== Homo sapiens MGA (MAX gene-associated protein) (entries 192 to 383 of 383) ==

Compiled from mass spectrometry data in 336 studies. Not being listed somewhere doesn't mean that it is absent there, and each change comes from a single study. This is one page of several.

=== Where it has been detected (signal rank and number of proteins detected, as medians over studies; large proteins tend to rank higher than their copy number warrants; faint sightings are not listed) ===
- iPSC-derived retinal pigment epithelium  #5200 of 7600 (1 study)
- lentoid bodies  #5600 of 8700 (1 study)
- TT cells  #5400 of 8100 (1 study)
- medulloblastoma tumor  #5500 of 8300 (1 study)
- endothelial colony forming cells  #5700 of 8300 (1 study)
- prostate cancer cells  #6300 of 9600 (1 study)

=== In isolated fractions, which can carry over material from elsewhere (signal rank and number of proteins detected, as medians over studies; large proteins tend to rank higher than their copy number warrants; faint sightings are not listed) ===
- Huh7 cells, nucleus  #220 of 4200 (1 study)
- HEK293 cells, chromatin  #610 of 4500 (1 study)
- RPE1 cells, chromatin  #700 of 4600 (1 study)

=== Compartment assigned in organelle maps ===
- nucleus  NCI-H1568 cells, NCI-H1975 cells, NCI-H2009 cells, NCI-H727 cells, U2OS cells, HEK293 cells
- nucleus, including speckles  HCC827 cells, MCF7 cells, NCI-H322 cells, U251 cells

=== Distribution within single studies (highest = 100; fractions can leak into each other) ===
- HCC1599 cells 100, MDA-MB-468 cells 69, HCC2157 cells 57, SUM185PE cells 54, down to MDA-MB-453 cells 32
- induced pluripotent stem cells 100, embryoid bodies 94, foreskin fibroblasts 50
- KYSE-270 cells 100, SU.86.86 cells 69, COR-L24 cells 26, TT cells 11
- induced pluripotent stem cells 100, HUVEC 17, iPSC-derived endothelial cells 15
- HEK293T cells 100, HCT116 cells 88, U2OS cells 86, RPE1 cells 40
- fractions of neural stem cells: nucleus 100, whole 17, cytosol 10

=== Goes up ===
- EBV infection (2 days) vs uninfected [primary B cells isolated from human peripheral blood and cultured]: 1.3× (n=3)
- EBV infection (4 days) vs uninfected [primary B cells isolated from human peripheral blood and cultured]: 1.4× (n=3)
- EBV infection (7 days) vs uninfected [primary B cells isolated from human peripheral blood and cultured]: 1.3× (n=3)
- cPDS vs untreated [human HEK293T cells]: 1.6× (n=5)
- MG132 (from 2 h after infection) vs no MG132, in vaccinia virus infection at 12 h [human HFFF-TERT fibroblasts]: 1.4× (n=3)
- iPSC 201B7 vs parental dermal fibroblasts [human induced pluripotent stem cells 201B7 vs human dermal fibroblasts HDF1388 in culture]: quantified only in iPSC (n=3)
- day 7 of differentiation vs day 0 iPSCs [human Ff-I01 iPSCs differentiated into hepatocyte-like cells in 2D culture]: 1.4× (n=3)
- large cell neuroendocrine carcinoma vs adenocarcinoma [early-stage non-small cell lung cancer tumours]: 1.3× (n=10)

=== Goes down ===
- PeS-9 (4 µM, 48 h) vs DMSO vehicle [human 22Rv1 prostate cancer cells]: quantified only in DMSO 48 h (n=3)
- cortical organoids (IDMA medium) vs undifferentiated iPSCs [10-week cortical organoids differentiated from human induced pluripotent stem cells vs human induced pluripotent stem cells (UCLiOO017-A-1 line)]: quantified only in iPSC (n=3)
- covalent PIN1 inhibitor CL41 vs DMSO [cultured human cells]: 1.8× (n=2)
- covalent PIN1 inhibitor CL71 vs DMSO [cultured human cells]: 1.6× (n=2)
- embryoid body differentiation vs undifferentiated stem cells [embryoid bodies differentiated from human HS980 embryonic stem cells vs human HS980 embryonic stem cells]: 1.3× (n=3)
- polychromatophilic stage vs late basophilic stage [FACS-sorted erythroid cells from in vitro differentiation of human CD34+ hematopoietic stem and progenitor cells]: 3× (n=4)
- chronic heat stress 39 °C for 4 days vs 37 °C, Hsp90α knockout [human HEK293T cells]: 1.7× (n=3)
- chronic heat stress 39 °C for 4 days vs 37 °C, Hsp90β knockout [human HEK293T cells]: 1.5× (n=3)
- cysteine-free medium vs complete medium (24 h) [human HEK293T cells]: 1.5× (n=4)
- 14 days on 2D polystyrene vs day 0 [CD34-positive hematopoietic stem cells from mobilized peripheral blood of healthy donors, expanded in vitro]: 2.3× (n=4)
- 14 days on 3D PDMS scaffolds vs day 0 [CD34-positive hematopoietic stem cells from mobilized peripheral blood of healthy donors, expanded in vitro]: 2.4× (n=4)
- Zika virus infection vs mock, in empty-vector control cells [human Huh7.5 hepatoma cells transduced with lentivirus]: 9.5× (n=4)
- replicative senescent vs proliferative, both ATP-supplemented [NP-40-insoluble fraction of human IMR90 lung fibroblasts]: 1.6× (n=4)
- Inflachromene (5 days) vs untreated [proliferative early-passage human IMR90 lung fibroblasts]: 1.9× (n=3)
- induced hepatocytes vs iPSCs, both control [induced hepatocytes differentiated from human iPSCs in culture vs human induced pluripotent stem cells]: 1.7× (n=5)
- day 1 vs day 0 of neuronal differentiation [H9 human embryonic stem cells differentiating into induced neurons by NGN2 induction]: 1.4× (n=2)
- day 2 vs day 0 of neuronal differentiation [H9 human embryonic stem cells differentiating into induced neurons by NGN2 induction]: 1.8× (n=2)
- day 4 vs day 0 of neuronal differentiation [H9 human embryonic stem cells differentiating into induced neurons by NGN2 induction]: 2× (n=2)
- day 6 vs day 0 of neuronal differentiation [H9 human embryonic stem cells differentiating into induced neurons by NGN2 induction]: 2.2× (n=2); this study has 3 more such comparisons
- day 7 of neuronal induction vs undifferentiated iPSCs [human iPSC-derived cells carrying doxycycline-inducible NGN2, cultured feeder-free]: 3.4× (n=3)
- day 14 of neuronal induction vs undifferentiated iPSCs [human iPSC-derived cells carrying doxycycline-inducible NGN2, cultured feeder-free]: 3.1× (n=3)
- iPSC-derived endothelial cells (day 21) vs undifferentiated iPSCs [human iPSC-derived endothelial cells vs human induced pluripotent stem cells]: 5.6× (n=3)
- day 17 of differentiation vs day 0 [human induced pluripotent stem cells differentiated into keratinocytes in culture]: 2.1× (n=5)
- day 7 of neuronal differentiation vs undifferentiated iPSCs [human KOLF2.1J iPSCs differentiated into neurons in culture]: 2.6× (n=5)
- day 10 of neuronal differentiation vs undifferentiated iPSCs [human KOLF2.1J iPSCs differentiated into neurons in culture]: 3.2× (n=5)
- day 14 of neuronal differentiation vs undifferentiated iPSCs [human KOLF2.1J iPSCs differentiated into neurons in culture]: 4.2× (n=5)
- day 21 of neuronal differentiation vs undifferentiated iPSCs [human KOLF2.1J iPSCs differentiated into neurons in culture]: 4.8× (n=5)
- day 3 vs day 0 of doxycycline-induced NGN3 differentiation [human NGN3-inducible iPSC-derived neurons (NGN3m line) differentiated in culture]: 1.7× (n=3)
- day 21 of differentiation vs day 0 iPSCs [human Ff-I01 iPSCs differentiated into hepatocyte-like cells in 2D culture]: 1.9× (n=3)
- heat shock (0 h recovery) vs mock shock [NP-40-soluble proteins of human K562 cells]: 1.8× (n=3)
- heat shock (1 h recovery) vs mock shock [NP-40-soluble proteins of human K562 cells]: 1.5× (n=3)
- heat shock (2 h recovery) vs mock shock [NP-40-soluble proteins of human K562 cells]: 1.3× (n=3)
- imatinib-resistant ImR vs parental K562, both drug-free [human K562 chronic myeloid leukemia cells and their imatinib-resistant derivative ImR]: 1.4× (n=4)
- day 15 of differentiation vs day 0, wild type [human LUHMES cells differentiated towards neurons in culture]: quantified only in WT day 0 (n=3)
- palbociclib (7 days) vs DMSO, in serum-containing medium [human MDA-MB-231 breast cancer cells]: 2× (n=2)
- palbociclib (7 days) vs DMSO, serum-free medium for the last 24 h [human MDA-MB-231 breast cancer cells]: 1.8× (n=3)
- dexamethasone plus spironolactone 10 µM vs solvent control [human MM1.S multiple myeloma cells]: 1.7× (n=4)
- dexamethasone plus spironolactone 10 µM vs dexamethasone alone [human MM1.S multiple myeloma cells]: 1.7× (n=4)
- 100 nM crenolanib vs DMSO control [human MOLM-14 acute myeloid leukemia cells]: 1.4× (n=3)
- MEK inhibitor (72 h) vs DMSO [human high-grade serous ovarian cancer cells]: quantified only in DMSO (n=3)
- RMC-7977 (168 h) vs DMSO [human PANC-1 pancreatic cancer cells]: 1.6× (n=3)
- 5 uM brequinar (7 days) vs DMSO [human PaTu-8902 pancreatic cancer cells]: 1.3× (n=3)
- 5 uM brequinar (24 h) vs DMSO [human PaTu-8988T pancreatic cancer cells]: 1.6× (n=3)
- day 3 vs day 0 of neuronal induction, 2D culture [human ReNcell neural stem cells differentiated into neurons]: 1.6× (n=2)
- day 8 vs day 0 of neuronal induction, 2D culture [human ReNcell neural stem cells differentiated into neurons]: 1.6× (n=2)
- day 18 vs day 0 of neuronal induction, 2D culture [human ReNcell neural stem cells differentiated into neurons]: 1.6× (n=2)
- day 3 vs day 0 of neuronal induction, 3D culture [human ReNcell neural stem cells differentiated into neurons]: 1.4× (n=2); this study has 2 more such comparisons
- differentiated vs undifferentiated, wild type [human SH-SY5Y neuroblastoma cells]: 3.2× (n=3)
- differentiation for 10 days vs undifferentiated, wild type [human SH-SY5Y neuroblastoma cells]: 2.3× (n=3)
- VZV infection (48 h) vs uninfected [human SK-N-BE2 neuroblastoma cells]: 1.7× (n=12)
- hypoxia vs normoxia, both at pH 6.4 [human SW1222 colorectal cancer cells]: 2.2× (n=3)
- acidic pH 6.4 vs pH 7.4, both in hypoxia [human SW1222 colorectal cancer cells]: 1.9× (n=3)
- day 60 vs day 40 [intact dorsal forebrain-enriched telencephalic organoids grown from human H9 embryonic stem cells]: 1.4× (n=3)
- 40 nM bis-HTE-dd-cGAMP for 18 h vs untreated [human THP-1 monocytic cells]: 1.5× (n=4)
- Nutlin-3a (24 h) vs DMSO, in parental cells [human U2OS osteosarcoma cells]: 1.6× (n=10)
- DON vs untreated [human U937 promonocytic cells]: 1.4× (n=3)
- DON plus prostratin vs untreated [human U937 promonocytic cells]: 1.5× (n=3)

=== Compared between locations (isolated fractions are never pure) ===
- nucleus vs cytosol, resting cells [Homo sapiens CD4+ T cells]: 6× higher (n=3)
- nucleus vs cytoplasm in mock-infected cells [Homo sapiens cultured cells]: 23× higher (n=4)
- fibroblasts vs iPSCs [Homo sapiens]: 2× lower (n=3)
- foreskin fibroblasts vs H9 embryonic stem cells [Homo sapiens]: 1.3× lower (n=3)
- foreskin fibroblasts vs HS980 embryonic stem cells [Homo sapiens]: 1.5× lower (n=3)
- nuclear fraction vs cytoplasmic fraction [Homo sapiens HEK293F cells]: quantified only in nucleus input (n=4)
- microsomes vs cell lysate [human HEK293T cells expressing cleavable epitope-tagged SEC61b]: 1.5× lower (n=3)
- hepatic stellate cells vs hepatocytes [Homo sapiens]: quantified only in Stellate cells (n=3)
- HT-29 cells vs iPSCs [Homo sapiens]: 1.6× lower (n=3)
- HUVECs vs iPSCs [Homo sapiens]: 5.2× lower (n=3)
- 100,000 g pellet vs 10,000 g pellet [extracellular vesicles from conditioned medium of human Jurkat cells]: quantified only in 100K pellet (n=3)
- nucleus vs whole cell input [human neural stem cells]: 5.1× higher (n=4)
- nucleus vs cytosol [human neural stem cells]: 10× higher (n=4)
- RKO cells vs iPSCs [Homo sapiens]: 1.5× lower (n=3)

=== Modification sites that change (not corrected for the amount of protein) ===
- K2092 acetylation (Q8IWI9): HDAC3 knockout with catalytically inactive HDAC3 vs wild type [human HAP1 cells]: 1.4× higher (n=3)
- K2203 acetylation (Q8IWI9): HDAC3 knockout with catalytically inactive HDAC3 vs wild type [human HAP1 cells]: 1.4× higher (n=3)
- K2698 acetylation (Q8IWI9): HDAC3 knockout with catalytically inactive HDAC3 vs wild type [human HAP1 cells]: 1.8× higher (n=3)
- S1195 phosphorylation (Q8IWI9): hypoxia and glucose deprivation vs normoxia and glucose-replete [human 5637 bladder cancer cells]: 3× lower (n=3)
- S1195 phosphorylation (Q8IWI9): 10% serum (10 min) vs untreated [human cardiac myocytes (HCM) in culture]: 4.2× higher (n=4)
- S1195 phosphorylation (Q8IWI9): 10% serum (10 min) vs untreated [human DLD-1 cells]: 1.7× higher (n=4)
- S1195 phosphorylation (Q8IWI9): Salmonella infection (2 h) vs uninfected [human HCT116 cells]: 1.6× lower (n=3)
- S1195 phosphorylation (Q8IWI9): Salmonella infection for 2 h vs 30 min [human HCT116 cells]: 1.9× lower (n=3)
- S1195 phosphorylation (Q8IWI9): 10% serum (10 min) vs untreated [human ML-1 cells]: 2.9× higher (n=4)
- S1195 phosphorylation (Q8IWI9): vvDD-IL2 vaccinia virus infection vs mock [human PANC-1 pancreatic carcinoma cells]: 2× lower (n=4)
- S1195 phosphorylation (Q8IWI9): SCF (8 min) vs untreated [human skin-derived mast cells cultured from skin]: quantified only in SCF 8 min (n=3)
- S1195 phosphorylation (Q8IWI9): SCF (30 min) vs untreated [human skin-derived mast cells cultured from skin]: quantified only in SCF 30 min (n=3)
- S1195 phosphorylation (Q8IWI9): SCF (8 min) vs untreated [human skin-derived mast cells cultured from foreskin tissue]: quantified only in SCF 8 min (n=3)
- S1195 phosphorylation (Q8IWI9): SCF (30 min) vs untreated [human skin-derived mast cells cultured from foreskin tissue]: quantified only in SCF 30 min (n=3)
- S1208 phosphorylation (Q8IWI9): 10% serum (10 min) vs untreated [human cardiac myocytes (HCM) in culture]: 2.2× higher (n=4)
- S1208 phosphorylation (Q8IWI9): 10% serum (10 min) vs untreated [human DLD-1 cells]: 1.6× higher (n=4)
- S1208 phosphorylation (Q8IWI9): MRTX1257 (24 h) vs DMSO [human NCI-H358 lung cancer cells]: 1.6× lower (n=4)
- S1208 phosphorylation (Q8IWI9): FGF4 (1 h) vs untreated [human MCF-7 breast cancer cells]: 2× higher (n=3)
- S1208 phosphorylation (Q8IWI9): MRTX1257 (24 h) vs DMSO [human MIA PaCa-2 pancreatic cancer cells]: 1.9× lower (n=4)
- S1208 phosphorylation (Q8IWI9): 10% serum (10 min) vs untreated [human ML-1 cells]: 1.6× higher (n=4)
- S1208 phosphorylation (Q8IWI9): copanlisib plus subasumstat (24 h) vs vehicle control (24 h) [human pancreatic ductal adenocarcinoma cells]: 2× lower (n=3)
- S1208 phosphorylation (Q8IWI9): MRTX1257 (24 h) vs DMSO [human SW837 colorectal cancer cells]: 1.6× lower (n=4)
- S1328 phosphorylation (Q8IWI9): vvDD-IL2 vaccinia virus infection vs mock [human PANC-1 pancreatic carcinoma cells]: 1.8× lower (n=4)
- S1422 phosphorylation (Q8IWI9): HBSS starvation (1 h) vs fed DMEM [human A549 cells]: 2.4× lower (n=6)
- S1422 phosphorylation (Q8IWI9): 10% serum (10 min) vs untreated [human cardiac myocytes (HCM) in culture]: 2.6× higher (n=4)
- S1457 phosphorylation (Q8IWI9): 10% serum (10 min) vs untreated [human cardiac myocytes (HCM) in culture]: 1.8× lower (n=4)
- S1457 phosphorylation (Q8IWI9): MRTX1257 (24 h) vs DMSO [human NCI-H358 lung cancer cells]: 2× lower (n=4)
- S1457 phosphorylation (Q8IWI9): vvDD-IL2 vaccinia virus infection vs mock [human PANC-1 pancreatic carcinoma cells]: 1.6× lower (n=4)
- S1457 phosphorylation (Q8IWI9): copanlisib (24 h) vs vehicle control (24 h) [human pancreatic ductal adenocarcinoma cells]: 2× lower (n=3)
- S1457 phosphorylation (Q8IWI9): copanlisib plus subasumstat (24 h) vs vehicle control (24 h) [human pancreatic ductal adenocarcinoma cells]: 1.9× lower (n=3)
- S1457 phosphorylation (Q8IWI9): DYRK1A(WT)-SFB overexpression vs parental [human RPE-1 retinal pigment epithelial cells]: 4.1× lower (n=4)
- S1457 phosphorylation (Q8IWI9): kinase-dead DYRK1A(K188R)-SFB vs wild-type DYRK1A-SFB overexpression [human RPE-1 retinal pigment epithelial cells]: 4.2× higher (n=4)
- S1457 phosphorylation (Q8IWI9): 4 days vs 0 min of differentiation [human pluripotent stem cells differentiating into cerebral organoids]: 1.5× lower (n=4)
- S1457 phosphorylation (Q8IWI9): 8 days vs 0 min of differentiation [human pluripotent stem cells differentiating into cerebral organoids]: 1.8× lower (n=4)
- S2127 phosphorylation (Q8IWI9): HBSS starvation (1 h) vs fed DMEM [human A549 cells]: 2.1× higher (n=6)
- S2127 phosphorylation (Q8IWI9): cisplatin for 24 h vs untreated, V5-CT45 cells [human OVCAR5 ovarian cancer cells]: quantified only in CT45 untreated (n=4)
- S2127 phosphorylation (Q8IWI9): vvDD-IL2 vaccinia virus infection vs mock [human PANC-1 pancreatic carcinoma cells]: 2.2× higher (n=4)
- S2127 phosphorylation (Q8IWI9): DYRK1A(WT)-SFB overexpression vs parental [human RPE-1 retinal pigment epithelial cells]: 2.3× lower (n=4)
- S2127 phosphorylation (Q8IWI9): kinase-dead DYRK1A(K188R)-SFB vs wild-type DYRK1A-SFB overexpression [human RPE-1 retinal pigment epithelial cells]: 3.2× higher (n=4)
- S2127 phosphorylation (Q8IWI9): 4 days vs 0 min of differentiation [human pluripotent stem cells differentiating into cerebral organoids]: 1.6× higher (n=4)
- S2127 phosphorylation (Q8IWI9): 8 days vs 0 min of differentiation [human pluripotent stem cells differentiating into cerebral organoids]: 1.3× higher (n=4)
- S2910 phosphorylation (Q8IWI9): cisplatin for 24 h vs untreated, V5-CT45 cells [human OVCAR5 ovarian cancer cells]: 2.3× lower (n=4)
- S2921 phosphorylation (Q8IWI9): MRTX1257 (24 h) vs DMSO [human NCI-H358 lung cancer cells]: 1.9× lower (n=4)
- S2921 phosphorylation (Q8IWI9): DYRK1B-SFB overexpression (doxycycline, 36 h) vs DYRK1B control line [human RPE1 epithelial cells]: 1.8× lower (n=2)
- S2921 phosphorylation (Q8IWI9): MRTX1257 (24 h) vs DMSO [human SW837 colorectal cancer cells]: 1.3× lower (n=4)
- S2960 phosphorylation (Q8IWI9): 10% serum (10 min) vs untreated [human HaCaT cells]: 6.5× lower (n=4)
- S2978 phosphorylation (Q8IWI9): vvDD-IL2 vaccinia virus infection vs mock [human PANC-1 pancreatic carcinoma cells]: 2.1× higher (n=4)
- S3059 phosphorylation (Q8IWI9): 30 min anti-IgM stimulation vs unstimulated, both with DMSO solvent [human BL-2 Burkitt lymphoma cells]: 1.3× lower (n=2)
- S376 phosphorylation (Q8IWI9): copanlisib (24 h) vs vehicle control (24 h) [human pancreatic ductal adenocarcinoma cells]: 2.4× lower (n=3)
- S376 phosphorylation (Q8IWI9): copanlisib plus subasumstat (24 h) vs vehicle control (24 h) [human pancreatic ductal adenocarcinoma cells]: 2.3× lower (n=3)
- S449 phosphorylation (Q8IWI9): activation for 15 min vs unstimulated [human Jurkat T cells]: 1.5× higher (n=3)
- S449 phosphorylation (Q8IWI9): activation for 18 h vs unstimulated [human Jurkat T cells]: 1.5× higher (n=3)
- S449 phosphorylation (Q8IWI9): MRTX1257 (24 h) vs DMSO [human MIA PaCa-2 pancreatic cancer cells]: 1.4× lower (n=4)
- S449 phosphorylation (Q8IWI9): DYRK1A(WT)-SFB overexpression vs parental [human RPE-1 retinal pigment epithelial cells]: 1.5× lower (n=4)
- S449 phosphorylation (Q8IWI9): kinase-dead DYRK1A(K188R)-SFB vs wild-type DYRK1A-SFB overexpression [human RPE-1 retinal pigment epithelial cells]: 1.4× higher (n=4)
- S449 phosphorylation (Q8IWI9): SCF (30 min) vs untreated [human skin-derived mast cells cultured from skin]: quantified only in SCF 30 min (n=3)
- S449 phosphorylation (Q8IWI9): SCF (30 min) vs untreated [human skin-derived mast cells cultured from foreskin tissue]: quantified only in SCF 30 min (n=3)
- S449 phosphorylation (Q8IWI9): LB-100 (4 µM, 12 h) vs untreated [human SW-480 colorectal adenocarcinoma cells]: 1.6× lower (n=4)
- S534 phosphorylation (Q8IWI9): MRTX1257 (24 h) vs DMSO [human NCI-H358 lung cancer cells]: 1.3× lower (n=4)
- S534 phosphorylation (Q8IWI9): cisplatin for 24 h vs untreated, V5 control cells [human OVCAR5 ovarian cancer cells]: 2.2× lower (n=4)
- S56 phosphorylation (Q8IWI9): MRTX1257 (24 h) vs DMSO [human NCI-H358 lung cancer cells]: 2.4× lower (n=4)
- S56 phosphorylation (Q8IWI9): MRTX1257 (24 h) vs DMSO [human MIA PaCa-2 pancreatic cancer cells]: 2.4× lower (n=4)
- S56 phosphorylation (Q8IWI9): 4 days vs 0 min of differentiation [human pluripotent stem cells differentiating into cerebral organoids]: 1.6× lower (n=4)
- S56 phosphorylation (Q8IWI9): MRTX1257 (24 h) vs DMSO [human SW837 colorectal cancer cells]: 1.4× lower (n=4)
- S607 phosphorylation (Q8IWI9): SARS-CoV-2 infection (24 h) vs mock [human A549-ACE2 cells]: 2.1× lower (n=3)
- S607 phosphorylation (Q8IWI9): 30 min anti-IgM stimulation vs unstimulated, both with DMSO solvent [human BL-2 Burkitt lymphoma cells]: 1.8× lower (n=2)
- S607 phosphorylation (Q8IWI9): orthochromatic stage vs polychromatophilic stage [FACS-sorted erythroid cells from in vitro differentiation of human CD34+ hematopoietic stem and progenitor cells]: 3.5× lower (n=4)
- S607 phosphorylation (Q8IWI9): MRTX1257 (24 h) vs DMSO [human NCI-H358 lung cancer cells]: 1.7× lower (n=4)
- S607 phosphorylation (Q8IWI9): Salmonella infection (30 min) vs uninfected [human HCT116 cells]: 2.6× lower (n=3)
- S607 phosphorylation (Q8IWI9): Salmonella infection (2 h) vs uninfected [human HCT116 cells]: 2.3× lower (n=3)
- S607 phosphorylation (Q8IWI9): MRTX1257 (24 h) vs DMSO [human MIA PaCa-2 pancreatic cancer cells]: 1.5× lower (n=4)
- S607 phosphorylation (Q8IWI9): cisplatin for 24 h vs untreated, V5 control cells [human OVCAR5 ovarian cancer cells]: 1.8× higher (n=4)
- S607 phosphorylation (Q8IWI9): cisplatin for 24 h vs untreated, V5-CT45 cells [human OVCAR5 ovarian cancer cells]: 2× higher (n=4)
- S607 phosphorylation (Q8IWI9): vvDD-IL2 vaccinia virus infection vs mock [human PANC-1 pancreatic carcinoma cells]: 1.6× lower (n=4)
- S607 phosphorylation (Q8IWI9): DYRK1A(WT)-SFB overexpression vs parental [human RPE-1 retinal pigment epithelial cells]: 3.1× lower (n=4)
- S607 phosphorylation (Q8IWI9): kinase-dead DYRK1A(K188R)-SFB vs wild-type DYRK1A-SFB overexpression [human RPE-1 retinal pigment epithelial cells]: 3.7× higher (n=4)
- S607 phosphorylation (Q8IWI9): 10 µM ALGERNON (72 h) vs untreated [human U251 glioblastoma cells]: 1.8× higher (n=4)
- S851 phosphorylation (Q8IWI9): 10% serum (10 min) vs untreated [human BT-474 cells]: 1.6× higher (n=4)
- S851 phosphorylation (Q8IWI9): 10% serum (10 min) vs untreated [human cardiac myocytes (HCM) in culture]: 2.1× higher (n=4)
- S851 phosphorylation (Q8IWI9): 10% serum (10 min) vs untreated [human DLD-1 cells]: 1.8× higher (n=4)
- S851 phosphorylation (Q8IWI9): 10% serum (10 min) vs untreated [human ML-1 cells]: 1.6× higher (n=4)
- S924 phosphorylation (Q8IWI9): MRTX1257 (24 h) vs DMSO [human NCI-H358 lung cancer cells]: 1.6× lower (n=4)
- S924 phosphorylation (Q8IWI9): MRTX1257 (24 h) vs DMSO [human MIA PaCa-2 pancreatic cancer cells]: 2.1× lower (n=4)
- S924 phosphorylation (Q8IWI9): cisplatin for 24 h vs untreated, V5 control cells [human OVCAR5 ovarian cancer cells]: 2.4× lower (n=4)
- S924 phosphorylation (Q8IWI9): DYRK1B-SFB overexpression (doxycycline, 36 h) vs DYRK1B control line [human RPE1 epithelial cells]: 1.3× lower (n=2)
- S924 phosphorylation (Q8IWI9): DYRK1A(WT)-SFB overexpression vs parental [human RPE-1 retinal pigment epithelial cells]: 1.6× lower (n=4)
- S924 phosphorylation (Q8IWI9): kinase-dead DYRK1A(K188R)-SFB vs wild-type DYRK1A-SFB overexpression [human RPE-1 retinal pigment epithelial cells]: 1.6× higher (n=4)
- S924 phosphorylation (Q8IWI9): SCF (8 min) vs untreated [human skin-derived mast cells cultured from skin]: 1.8× higher (n=3)
- S924 phosphorylation (Q8IWI9): SCF (30 min) vs untreated [human skin-derived mast cells cultured from skin]: 2.2× higher (n=3)
- S924 phosphorylation (Q8IWI9): SCF (8 min) vs untreated [human skin-derived mast cells cultured from foreskin tissue]: 1.8× higher (n=3)
- S924 phosphorylation (Q8IWI9): SCF (30 min) vs untreated [human skin-derived mast cells cultured from foreskin tissue]: 2.2× higher (n=3)
- S924 phosphorylation (Q8IWI9): 8 days vs 0 min of differentiation [human pluripotent stem cells differentiating into cerebral organoids]: 1.4× lower (n=4)
- S924 phosphorylation (Q8IWI9): MRTX1257 (24 h) vs DMSO [human SW837 colorectal cancer cells]: 1.5× lower (n=4)
- T1416 phosphorylation (Q8IWI9): cisplatin for 24 h vs untreated, V5-CT45 cells [human OVCAR5 ovarian cancer cells]: 4.1× higher (n=4)
- T649 phosphorylation (Q8IWI9): 10% serum (10 min) vs untreated [human ML-1 cells]: 7.4× lower (n=4)
- Y921 phosphorylation (Q8IWI9): MRTX1257 (24 h) vs DMSO [human MIA PaCa-2 pancreatic cancer cells]: 1.3× lower (n=4)